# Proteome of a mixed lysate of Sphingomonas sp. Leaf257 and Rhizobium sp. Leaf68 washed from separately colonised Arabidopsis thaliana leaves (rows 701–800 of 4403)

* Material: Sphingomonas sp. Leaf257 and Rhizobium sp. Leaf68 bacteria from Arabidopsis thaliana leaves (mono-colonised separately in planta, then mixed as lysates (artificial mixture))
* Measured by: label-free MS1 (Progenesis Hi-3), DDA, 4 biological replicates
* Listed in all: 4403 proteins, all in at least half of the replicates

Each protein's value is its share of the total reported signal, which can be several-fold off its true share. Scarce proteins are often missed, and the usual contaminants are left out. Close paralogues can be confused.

| rank | gene or accession | name | organism | amount (ppm) |
| --- | --- | --- | --- | --- |
| 701 | 1736231.3.peg.3789 | Acetyl-CoA synthetase (EC 6.2.1.1) | Rhizobium sp. Leaf68 | 220 |
| 702 | 1736231.3.peg.1058 | Phosphogluconate dehydratase (EC 4.2.1.12) | Rhizobium sp. Leaf68 | 220 |
| 703 | 1736231.3.peg.1146 | Two-component transcriptional response regulator, LuxR family | Rhizobium sp. Leaf68 | 220 |
| 704 | 1736231.3.peg.1219 | Mll5186 protein | Rhizobium sp. Leaf68 | 220 |
| 705 | 1736309.3.peg.4229 | Ribosome recycling factor | Sphingomonas sp. Leaf257 | 220 |
| 706 | 1736309.3.peg.3136 | Oxidoreductase | Sphingomonas sp. Leaf257 | 220 |
| 707 | 1736231.3.peg.2580 | Uncharacterized oxidoreductase Atu4375 | Rhizobium sp. Leaf68 | 220 |
| 708 | 1736309.3.peg.2505 | FIG01423360: glycoside hydrolase | Sphingomonas sp. Leaf257 | 220 |
| 709 | 1736309.3.peg.3177 | hypothetical protein | Sphingomonas sp. Leaf257 | 220 |
| 710 | 1736231.3.peg.519 | 3-oxoacyl-[acyl-carrier-protein] synthase, KASIII (EC 2.3.1.180) | Rhizobium sp. Leaf68 | 220 |
| 711 | 1736309.3.peg.747 | ATP synthase F0 sector subunit b' (EC 3.6.3.14) | Sphingomonas sp. Leaf257 | 210 |
| 712 | 1736309.3.peg.2465 | Glutamine--fructose-6-phosphate aminotransferase [isomerizing] (EC 2.6.1.16) | Sphingomonas sp. Leaf257 | 210 |
| 713 | 1736309.3.peg.1254 | Amidophosphoribosyltransferase (EC 2.4.2.14) | Sphingomonas sp. Leaf257 | 210 |
| 714 | 1736309.3.peg.1976 | Proline dehydrogenase (EC 1.5.5.2) / Delta-1-pyrroline-5-carboxylate dehydrogenase (EC 1.2.1.88) | Sphingomonas sp. Leaf257 | 210 |
| 715 | 1736231.3.peg.523 | Outer membrane beta-barrel assembly protein BamE | Rhizobium sp. Leaf68 | 210 |
| 716 | 1736231.3.peg.1361 | Phosphoglucomutase (EC 5.4.2.2) | Rhizobium sp. Leaf68 | 210 |
| 717 | 1736231.3.peg.3713 | FIG006581: hypothetical protein | Rhizobium sp. Leaf68 | 210 |
| 718 | 1736231.3.peg.2101 | Adenylate kinase (EC 2.7.4.3) | Rhizobium sp. Leaf68 | 210 |
| 719 | 1736309.3.peg.3150 | Fumarate hydratase class I, aerobic (EC 4.2.1.2) | Sphingomonas sp. Leaf257 | 210 |
| 720 | 1736309.3.peg.343 | Two-component transcriptional response regulator SMc02366, LuxR family | Sphingomonas sp. Leaf257 | 210 |
| 721 | 1736309.3.peg.3843 | Fumarylacetoacetase (EC 3.7.1.2) | Sphingomonas sp. Leaf257 | 210 |
| 722 | 1736309.3.peg.3711 | hypothetical protein | Sphingomonas sp. Leaf257 | 210 |
| 723 | 1736231.3.peg.438 | ATP-dependent Clp protease ATP-binding subunit ClpX | Rhizobium sp. Leaf68 | 210 |
| 724 | 1736231.3.peg.452 | SSU ribosomal protein S9p (S16e) | Rhizobium sp. Leaf68 | 210 |
| 725 | 1736309.3.peg.3287 | hypothetical protein | Sphingomonas sp. Leaf257 | 210 |
| 726 | 1736309.3.peg.2981 | 3,4-dihydroxy-2-butanone 4-phosphate synthase (EC 4.1.99.12) / GTP cyclohydrolase II (EC 3.5.4.25) | Sphingomonas sp. Leaf257 | 210 |
| 727 | 1736231.3.peg.2484 | Oligopeptide ABC transporter, substrate-binding protein OppA (TC 3.A.1.5.1) | Rhizobium sp. Leaf68 | 210 |
| 728 | 1736231.3.peg.3682 | ATP synthase delta chain (EC 3.6.3.14) | Rhizobium sp. Leaf68 | 210 |
| 729 | 1736309.3.peg.2358 | Periplasmic chaperone and peptidyl-prolyl cis-trans isomerase of outer membrane proteins SurA (EC 5.2.1.8) | Sphingomonas sp. Leaf257 | 210 |
| 730 | 1736309.3.peg.1488 | NADH-ubiquinone oxidoreductase-related protein | Sphingomonas sp. Leaf257 | 210 |
| 731 | 1736231.3.peg.176 | Nitrogen regulation protein NtrX | Rhizobium sp. Leaf68 | 210 |
| 732 | 1736231.3.peg.1887 | Transamidase GatB domain protein | Rhizobium sp. Leaf68 | 200 |
| 733 | 1736309.3.peg.3634 | Peptidyl-dipeptidase A precursor (EC 3.4.15.1) | Sphingomonas sp. Leaf257 | 200 |
| 734 | 1736309.3.peg.4133 | hypothetical protein | Sphingomonas sp. Leaf257 | 200 |
| 735 | 1736231.3.peg.137 | Methionyl-tRNA synthetase (EC 6.1.1.10) | Rhizobium sp. Leaf68 | 200 |
| 736 | 1736309.3.peg.134 | YpfJ protein, zinc metalloprotease superfamily | Sphingomonas sp. Leaf257 | 200 |
| 737 | 1736309.3.peg.811 | Dehydratase, IlvD/Edd family | Sphingomonas sp. Leaf257 | 200 |
| 738 | 1736309.3.peg.760 | O-acetylhomoserine sulfhydrylase (EC 2.5.1.49) @ O-succinylhomoserine sulfhydrylase (EC 2.5.1.48) | Sphingomonas sp. Leaf257 | 200 |
| 739 | 1736309.3.peg.1793 | ATP-dependent Clp protease ATP-binding subunit ClpX | Sphingomonas sp. Leaf257 | 200 |
| 740 | 1736309.3.peg.2846 | Phosphoenolpyruvate carboxylase (EC 4.1.1.31) | Sphingomonas sp. Leaf257 | 200 |
| 741 | 1736231.3.peg.3946 | ATP-dependent hsl protease ATP-binding subunit HslU | Rhizobium sp. Leaf68 | 200 |
| 742 | 1736231.3.peg.3839 | NAD-specific glutamate dehydrogenase (EC 1.4.1.2), large form | Rhizobium sp. Leaf68 | 200 |
| 743 | 1736309.3.peg.484 | Ku domain protein | Sphingomonas sp. Leaf257 | 200 |
| 744 | 1736231.3.peg.3188 | Chaperone protein DnaJ | Rhizobium sp. Leaf68 | 200 |
| 745 | 1736231.3.peg.2620 | ABC transporter, substrate-binding protein (cluster 1, maltose/g3p/polyamine/iron) | Rhizobium sp. Leaf68 | 200 |
| 746 | 1736231.3.peg.3948 | Malate synthase G (EC 2.3.3.9) | Rhizobium sp. Leaf68 | 200 |
| 747 | 1736309.3.peg.437 | LSU ribosomal protein L14p (L23e) | Sphingomonas sp. Leaf257 | 200 |
| 748 | 1736309.3.peg.3424 | Electron transfer flavoprotein-ubiquinone oxidoreductase (EC 1.5.5.1) | Sphingomonas sp. Leaf257 | 200 |
| 749 | 1736231.3.peg.1312 | D-3-phosphoglycerate dehydrogenase (EC 1.1.1.95) | Rhizobium sp. Leaf68 | 200 |
| 750 | 1736231.3.peg.3915 | 2-hydroxyhepta-2,4-diene-1,7-dioate isomerase (EC 5.3.3.-) / 5-carboxymethyl-2-oxo-hex-3- ene-1,7-dioate decarboxylase (EC 4.1.1.68) | Rhizobium sp. Leaf68 | 200 |
| 751 | 1736309.3.peg.764 | Ornithine carbamoyltransferase (EC 2.1.3.3) | Sphingomonas sp. Leaf257 | 200 |
| 752 | 1736309.3.peg.3879 | UDP-N-acetylglucosamine 1-carboxyvinyltransferase (EC 2.5.1.7) | Sphingomonas sp. Leaf257 | 200 |
| 753 | 1736231.3.peg.4136 | Phosphocarrier protein kinase/phosphorylase, nitrogen regulation associated | Rhizobium sp. Leaf68 | 200 |
| 754 | 1736231.3.peg.2163 | Membrane lipoprotein lipid attachment site containing protein | Rhizobium sp. Leaf68 | 200 |
| 755 | 1736309.3.peg.4125 | 3-isopropylmalate dehydratase large subunit (EC 4.2.1.33) | Sphingomonas sp. Leaf257 | 200 |
| 756 | 1736309.3.peg.1800 | Aspartyl-tRNA(Asn) amidotransferase subunit B (EC 6.3.5.6) @ Glutamyl-tRNA(Gln) amidotransferase subunit B (EC 6.3.5.7) | Sphingomonas sp. Leaf257 | 200 |
| 757 | 1736231.3.peg.2351 | Oligopeptide transport substrate-binding protein @ Glutathione ABC transporter, substrate-binding protein GsiB | Rhizobium sp. Leaf68 | 200 |
| 758 | 1736309.3.peg.686 | 4-hydroxy-tetrahydrodipicolinate reductase (EC 1.17.1.8) | Sphingomonas sp. Leaf257 | 200 |
| 759 | 1736231.3.peg.2520 | Dehydratase, IlvD/Edd family | Rhizobium sp. Leaf68 | 200 |
| 760 | 1736231.3.peg.3402 | Omega-amino acid--pyruvate aminotransferase (EC 2.6.1.18) | Rhizobium sp. Leaf68 | 200 |
| 761 | 1736309.3.peg.4113 | Nitrogen regulatory protein P-II | Sphingomonas sp. Leaf257 | 200 |
| 762 | 1736231.3.peg.406 | hypothetical protein | Rhizobium sp. Leaf68 | 200 |
| 763 | 1736231.3.peg.2904 | Non-heme chloroperoxidase (EC 1.11.1.10) | Rhizobium sp. Leaf68 | 200 |
| 764 | 1736231.3.peg.1062 | Maltodextrin glucosidase (EC 3.2.1.20) | Rhizobium sp. Leaf68 | 200 |
| 765 | 1736231.3.peg.2397 | Iron-sulfur cluster assembly ATPase protein SufC | Rhizobium sp. Leaf68 | 200 |
| 766 | 1736309.3.peg.3836 | Threonine synthase (EC 4.2.3.1) | Sphingomonas sp. Leaf257 | 200 |
| 767 | 1736231.3.peg.3552 | Microsomal dipeptidase (EC 3.4.13.19) | Rhizobium sp. Leaf68 | 200 |
| 768 | 1736309.3.peg.3855 | Ribulose-phosphate 3-epimerase (EC 5.1.3.1) | Sphingomonas sp. Leaf257 | 190 |
| 769 | 1736309.3.peg.483 | Pyridoxamine 5'-phosphate oxidase (EC 1.4.3.5) | Sphingomonas sp. Leaf257 | 190 |
| 770 | 1736231.3.peg.4442 | Zinc-type alcohol dehydrogenase-like protein | Rhizobium sp. Leaf68 | 190 |
| 771 | 1736309.3.peg.3286 | hypothetical protein | Sphingomonas sp. Leaf257 | 190 |
| 772 | 1736231.3.peg.4120 | Foldase protein PrsA precursor (EC 5.2.1.8) | Rhizobium sp. Leaf68 | 190 |
| 773 | 1736309.3.peg.3324 | GTP-binding protein EngA | Sphingomonas sp. Leaf257 | 190 |
| 774 | 1736309.3.peg.841 | Agmatine deiminase (EC 3.5.3.12) | Sphingomonas sp. Leaf257 | 190 |
| 775 | 1736309.3.peg.1917 | 5-methyltetrahydrofolate--homocysteine methyltransferase (EC 2.1.1.13), C-terminal domain | Sphingomonas sp. Leaf257 | 190 |
| 776 | 1736309.3.peg.1075 | hypothetical protein | Sphingomonas sp. Leaf257 | 190 |
| 777 | 1736231.3.peg.3375 | Glutaryl-CoA dehydrogenase (EC 1.3.8.6) | Rhizobium sp. Leaf68 | 190 |
| 778 | 1736309.3.peg.1817 | Acetolactate synthase large subunit (EC 2.2.1.6) | Sphingomonas sp. Leaf257 | 190 |
| 779 | 1736231.3.peg.2480 | hypothetical protein | Rhizobium sp. Leaf68 | 190 |
| 780 | 1736309.3.peg.774 | Two-component transcriptional response regulator, LuxR family | Sphingomonas sp. Leaf257 | 190 |
| 781 | 1736309.3.peg.1453 | Protein translocase subunit YajC | Sphingomonas sp. Leaf257 | 190 |
| 782 | 1736231.3.peg.2557 | tail-specific protease | Rhizobium sp. Leaf68 | 190 |
| 783 | 1736231.3.peg.1751 | Choline binding ABC transport system substrate-binding protein ChoX | Rhizobium sp. Leaf68 | 190 |
| 784 | 1736231.3.peg.1559 | UPF0337 protein YjbJ | Rhizobium sp. Leaf68 | 190 |
| 785 | 1736231.3.peg.3471 | Glycerol-3-phosphate ABC transporter, substrate-binding protein UgpB | Rhizobium sp. Leaf68 | 190 |
| 786 | 1736231.3.peg.507 | 3-mercaptopyruvate sulfurtransferase (EC 2.8.1.2) | Rhizobium sp. Leaf68 | 190 |
| 787 | 1736231.3.peg.222 | 6-phosphogluconate dehydrogenase, decarboxylating (EC 1.1.1.44) | Rhizobium sp. Leaf68 | 190 |
| 788 | 1736309.3.peg.3892 | 2-hydroxychromene-2-carboxylate isomerase/DsbA-like thioredoxin domain | Sphingomonas sp. Leaf257 | 190 |
| 789 | 1736231.3.peg.3065 | SSU ribosomal protein S20p | Rhizobium sp. Leaf68 | 190 |
| 790 | 1736231.3.peg.1476 | Two-component system response regulator protein | Rhizobium sp. Leaf68 | 190 |
| 791 | 1736309.3.peg.3673 | hypothetical protein | Sphingomonas sp. Leaf257 | 190 |
| 792 | 1736231.3.peg.1027 | Mannosylfructose-phosphate synthase (EC 2.4.1.246) | Rhizobium sp. Leaf68 | 190 |
| 793 | 1736231.3.peg.342 | L-amino acid ABC transporter (Glu/Asp/His/...), ATP-binding protein AapP | Rhizobium sp. Leaf68 | 190 |
| 794 | 1736309.3.peg.518 | Two-component transcriptional response regulator, LuxR family | Sphingomonas sp. Leaf257 | 190 |
| 795 | 1736231.3.peg.3080 | Enoyl-[acyl-carrier-protein] reductase | Rhizobium sp. Leaf68 | 190 |
| 796 | 1736309.3.peg.2466 | N-acetylglucosamine-1-phosphate uridyltransferase (EC 2.7.7.23) / Glucosamine-1-phosphate N-acetyltransferase (EC 2.3.1.157) | Sphingomonas sp. Leaf257 | 190 |
| 797 | 1736231.3.peg.1838 | DNA-binding response regulator PetR | Rhizobium sp. Leaf68 | 190 |
| 798 | 1736309.3.peg.4240 | Two-component system sensor histidine kinase | Sphingomonas sp. Leaf257 | 190 |
| 799 | 1736231.3.peg.2086 | SSU ribosomal protein S3p (S3e) | Rhizobium sp. Leaf68 | 190 |
| 800 | 1736309.3.peg.4243 | hypothetical protein | Sphingomonas sp. Leaf257 | 190 |